# Chaetomium thermophilum Putative chromatin structure remodeling complex protein (CTHT_0037900)

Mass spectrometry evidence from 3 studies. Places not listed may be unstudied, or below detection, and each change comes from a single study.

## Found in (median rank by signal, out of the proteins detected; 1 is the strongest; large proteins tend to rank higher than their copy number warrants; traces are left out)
  mycelium; no. 930 of 3700 (1 study)
  cultured cells; no. 1200 of 5000 (1 study)

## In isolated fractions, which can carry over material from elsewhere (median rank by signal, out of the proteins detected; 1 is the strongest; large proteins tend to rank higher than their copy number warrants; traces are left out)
  cultured cells, high-molecular-weight SEC fractions; no. 860 of 3000 (1 study)